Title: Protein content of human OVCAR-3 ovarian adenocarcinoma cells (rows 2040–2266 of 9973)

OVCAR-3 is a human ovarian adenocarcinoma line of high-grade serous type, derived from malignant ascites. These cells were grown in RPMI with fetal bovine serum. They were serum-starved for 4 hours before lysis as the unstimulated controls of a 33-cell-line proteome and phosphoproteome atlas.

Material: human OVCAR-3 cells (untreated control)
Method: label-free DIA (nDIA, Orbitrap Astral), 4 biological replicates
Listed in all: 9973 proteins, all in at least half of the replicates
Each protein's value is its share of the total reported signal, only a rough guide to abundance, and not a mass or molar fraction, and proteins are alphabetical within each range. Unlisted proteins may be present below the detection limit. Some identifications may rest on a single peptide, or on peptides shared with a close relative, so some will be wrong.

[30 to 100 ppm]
Symbol	Name
ABI1	Abl interactor 1
ABI2	Abl interactor 2
ACACA	Acetyl-CoA carboxylase 1
ACOX1	Peroxisomal acyl-coenzyme A oxidase 1
ADAMTS5	A disintegrin and metalloproteinase with thrombospondin motifs 5
ADGRV1	Adhesion G-protein coupled receptor V1
AFG2A	ATPase family gene 2 protein homolog A
AHNAK2	Protein AHNAK2
AKR7A2	Aflatoxin B1 aldehyde reductase member 2
ALDH1A2	Retinal dehydrogenase 2
ALDH6A1	Methylmalonate-semialdehyde/malonate-semialdehyde dehydrogenase [acylating], mitochondrial
AP2S1	AP-2 complex subunit sigma
APPL1	DCC-interacting protein 13-alpha
AQR	RNA helicase aquarius
ATAD3B	ATPase family AAA domain-containing protein 3B
ATF1	Cyclic AMP-dependent transcription factor ATF-1
ATP6V1B1	V-type proton ATPase subunit B, kidney isoform
ATP6V1F	V-type proton ATPase subunit F
BAG3	BAG family molecular chaperone regulator 3
BASP1	Brain acid soluble protein 1
BMS1	Ribosome biogenesis protein BMS1 homolog
CAMK2G	Calcium/calmodulin-dependent protein kinase type II subunit gamma
CASP8	Caspase-8
CAV1	Caveolin-1
CCDC25	Coiled-coil domain-containing protein 25
CD200	OX-2 membrane glycoprotein
CD59	CD59 glycoprotein
CDK11B	Cyclin-dependent kinase 11B
CDK9	Cyclin-dependent kinase 9
CDKN2AIP	CDKN2A-interacting protein
CEBPZ	CCAAT/enhancer-binding protein zeta
CFAP20	Cilia- and flagella-associated protein 20
CFDP1	Craniofacial development protein 1
CGGBP1	CGG triplet repeat-binding protein 1
CKMT1A	Creatine kinase U-type, mitochondrial
CLPP	ATP-dependent Clp protease proteolytic subunit, mitochondrial
CLU	Clusterin
CMTM7	CKLF-like MARVEL transmembrane domain-containing protein 7
COIL	Coilin
COLGALT1	Procollagen galactosyltransferase 1
COMMD2	COMM domain-containing protein 2
CSNK1A1	Casein kinase I isoform alpha
CSTF1	Cleavage stimulation factor subunit 1
CTSZ	Cathepsin Z
CUL4B	Cullin-4B
CXADR	Coxsackievirus and adenovirus receptor
DBT	Lipoamide acyltransferase component of branched-chain alpha-keto acid dehydrogenase complex, mitochondrial
DCTN4	Dynactin subunit 4
DCTPP1	dCTP pyrophosphatase 1
DDX56	Probable ATP-dependent RNA helicase DDX56
DENR	Density-regulated protein
DNAAF5	Dynein axonemal assembly factor 5
DPCD	Protein DPCD
DSG2	Desmoglein-2
DTX3L	E3 ubiquitin-protein ligase DTX3L
DYNLL2	Dynein light chain 2, cytoplasmic
EEF1A2	Elongation factor 1-alpha 2
EIF2B4	Translation initiation factor eIF2B subunit delta
EMC3	ER membrane protein complex subunit 3
ENY2	Transcription and mRNA export factor ENY2
EPS15	Epidermal growth factor receptor substrate 15
EPS15L1	Epidermal growth factor receptor substrate 15-like 1
EVPL	Envoplakin
EXOSC4	Exosome complex component RRP41
EXOSC9	Exosome complex component RRP45
FAF2	FAS-associated factor 2
FERMT2	Fermitin family homolog 2
FLOT2	Flotillin-2
FSTL1	Follistatin-related protein 1
GBE1	1,4-alpha-glucan-branching enzyme
GCLC	Glutamate--cysteine ligase catalytic subunit
GIGYF2	GRB10-interacting GYF protein 2
GLTP	Glycolipid transfer protein
GLYR1	Cytokine-like nuclear factor N-PAC
GMDS	GDP-mannose 4,6 dehydratase
GMPPA	Mannose-1-phosphate guanylyltransferase regulatory subunit alpha
GOLGA2	Golgin subfamily A member 2
GOSR2	Golgi SNAP receptor complex member 2
GPX4	Phospholipid hydroperoxide glutathione peroxidase GPX4
GRWD1	Glutamate-rich WD repeat-containing protein 1
GSS	Glutathione synthetase
HACD2	Very-long-chain (3R)-3-hydroxyacyl-CoA dehydratase 2
HAT1	Histone acetyltransferase type B catalytic subunit
HEBP2	Heme-binding protein 2
HEXA	Beta-hexosaminidase subunit alpha
HEXIM1	Protein HEXIM1
HGH1	Protein HGH1 homolog
ID1	DNA-binding protein inhibitor ID-1
IER3IP1	Immediate early response 3-interacting protein 1
IFITM3	Interferon-induced transmembrane protein 3
IRF2BP2	Interferon regulatory factor 2-binding protein 2
IRGQ	Immunity-related GTPase family Q protein
ITGB5	Integrin beta-5
ITPA	Inosine triphosphate pyrophosphatase
KDM1A	Lysine-specific histone demethylase 1A
KIF11	Kinesin-like protein KIF11
KLC4	Kinesin light chain 4
KRAS	GTPase KRas
KRTCAP2	Dolichyl-diphosphooligosaccharide--protein glycosyltransferase subunit KCP2
KYAT3	Kynurenine--oxoglutarate transaminase 3
L2HGDH	L-2-hydroxyglutarate dehydrogenase, mitochondrial
LEMD3	Inner nuclear membrane protein Man1
LSM12	Protein LSM12
LSM3	U6 snRNA-associated Sm-like protein LSm3
M6PR	Cation-dependent mannose-6-phosphate receptor
MAP2K2	Dual specificity mitogen-activated protein kinase kinase 2
MAPK3	Mitogen-activated protein kinase 3
METAP2	Methionine aminopeptidase 2
MISP	Mitotic interactor and substrate of PLK1
MORF4L2	Mortality factor 4-like protein 2
MOV10	Helicase MOV-10
MPST	3-mercaptopyruvate sulfurtransferase
MRPL2	Large ribosomal subunit protein uL2m
MRPL21	Large ribosomal subunit protein bL21m
MRPL22	Large ribosomal subunit protein uL22m
MRPL38	Large ribosomal subunit protein mL38
MRPL47	Large ribosomal subunit protein uL29m
MRPL53	Large ribosomal subunit protein mL53
MRPL9	Large ribosomal subunit protein bL9m
MRPS15	Small ribosomal subunit protein uS15m
MRPS16	Small ribosomal subunit protein bS16m
MRRF	Ribosome-recycling factor, mitochondrial
MTOR	Serine/threonine-protein kinase mTOR
MTX2	Metaxin-2
MYPN	Myopalladin
NBL1	Neuroblastoma suppressor of tumorigenicity 1
NCAPG	Condensin complex subunit 3
NCDN	Neurochondrin
NDUFA11	NADH dehydrogenase [ubiquinone] 1 alpha subcomplex subunit 11
NDUFA2	NADH dehydrogenase [ubiquinone] 1 alpha subcomplex subunit 2
NDUFA9	NADH dehydrogenase [ubiquinone] 1 alpha subcomplex subunit 9, mitochondrial
NDUFAF3	NADH dehydrogenase [ubiquinone] 1 alpha subcomplex assembly factor 3
NDUFB11	NADH dehydrogenase [ubiquinone] 1 beta subcomplex subunit 11, mitochondrial
NELFA	Negative elongation factor A
NFS1	Cysteine desulfurase
NHLRC2	NHL repeat-containing protein 2
NIFK	MKI67 FHA domain-interacting nucleolar phosphoprotein
NMD3	60S ribosomal export protein NMD3
NRBP1	Nuclear receptor-binding protein
NUBP2	Cytosolic Fe-S cluster assembly factor NUBP2
NUDCD1	NudC domain-containing protein 1
NUDT16	U8 snoRNA-decapping enzyme
NUP98	Nuclear pore complex protein Nup98-Nup96
NXN	Nucleoredoxin
OSBPL9	Oxysterol-binding protein-related protein 9
PAF1	RNA polymerase II-associated factor 1 homolog
PAPOLA	Poly(A) polymerase alpha
PAXBP1	PAX3- and PAX7-binding protein 1
PDIA5	Protein disulfide-isomerase A5
PEF1	Peflin
PGP	Glycerol-3-phosphate phosphatase
PITPNA	Phosphatidylinositol transfer protein alpha isoform
PKP2	Plakophilin-2
PKP3	Plakophilin-3
PLXNB2	Plexin-B2
PNPLA8	Calcium-independent phospholipase A2-gamma
POP1	Ribonucleases P/MRP protein subunit POP1
PPM1A	Protein phosphatase 1A
PPP1R10	Serine/threonine-protein phosphatase 1 regulatory subunit 10
PPP1R14B	Protein phosphatase 1 regulatory subunit 14B
PPP2R5C	Serine/threonine-protein phosphatase 2A 56 kDa regulatory subunit gamma isoform
PPP4R3A	Serine/threonine-protein phosphatase 4 regulatory subunit 3A
PPP6R3	Serine/threonine-protein phosphatase 6 regulatory subunit 3
PRKAG1	5'-AMP-activated protein kinase subunit gamma-1
PSAP	Prosaposin
PTK2	Focal adhesion kinase 1
PTPN2	Tyrosine-protein phosphatase non-receptor type 2
PYCR3	Pyrroline-5-carboxylate reductase 3
RAB23	Ras-related protein Rab-23
RAB32	Ras-related protein Rab-32
RAB3C	Ras-related protein Rab-3C
RAB3GAP2	Rab3 GTPase-activating protein non-catalytic subunit
RABGAP1	Rab GTPase-activating protein 1
RABGGTA	Geranylgeranyl transferase type-2 subunit alpha
RABL6	Rab-like protein 6
RAI14	Ankycorbin
RBM10	RNA-binding protein 10
RBM28	RNA-binding protein 28
RBMXL1	RNA binding motif protein, X-linked-like-1
RCN2	Reticulocalbin-2
RELA	Transcription factor p65
RETSAT	All-trans-retinol 13,14-reductase
RIDA	2-iminobutanoate/2-iminopropanoate deaminase
RPA2	Replication protein A 32 kDa subunit
RPF2	Ribosome production factor 2 homolog
RPP30	Ribonuclease P protein subunit p30
RPRD1A	Regulation of nuclear pre-mRNA domain-containing protein 1A
RPS29	Small ribosomal subunit protein uS14
RSU1	Ras suppressor protein 1
SART1	U4/U6.U5 tri-snRNP-associated protein 1
SCYL1	N-terminal kinase-like protein
SEH1L	Nucleoporin SEH1
SF3B4	Splicing factor 3B subunit 4
SH3GLB1	Endophilin-B1
SLC25A22	Mitochondrial glutamate carrier 1
SLK	STE20-like serine/threonine-protein kinase
SMARCA4	SWI/SNF-related matrix-associated actin-dependent regulator of chromatin subfamily A member 4
SNRPB2	U2 small nuclear ribonucleoprotein B''
SNX12	Sorting nexin-12
SRP19	Signal recognition particle 19 kDa protein
SUMF2	Inactive C-alpha-formylglycine-generating enzyme 2
SURF2	Surfeit locus protein 2
TACSTD2	Tumor-associated calcium signal transducer 2
TBC1D15	TBC1 domain family member 15
TBCD	Tubulin-specific chaperone D
TGM2	Protein-glutamine gamma-glutamyltransferase 2
THOC6	THO complex subunit 6
TMEM205	Transmembrane protein 205
TPP2	Tripeptidyl-peptidase 2
TRIM16	Tripartite motif-containing protein 16
TRIM29	Tripartite motif-containing protein 29
TRIQK	Triple QxxK/R motif-containing protein
TSG101	Tumor susceptibility gene 101 protein
TSTD1	Thiosulfate:glutathione sulfurtransferase
TTC9C	Tetratricopeptide repeat protein 9C
UCK2	Uridine-cytidine kinase 2
UROD	Uroporphyrinogen decarboxylase
USP7	Ubiquitin carboxyl-terminal hydrolase 7
UTP3	Something about silencing protein 10
WASHC5	WASH complex subunit 5
WBP2	WW domain-binding protein 2
YIF1B	Protein YIF1B
YLPM1	YLP motif-containing protein 1
YTHDF2	YTH domain-containing family protein 2
ZC3H15	Zinc finger CCCH domain-containing protein 15
ZC3HAV1	Zinc finger CCCH-type antiviral protein 1
ZFR	Zinc finger RNA-binding protein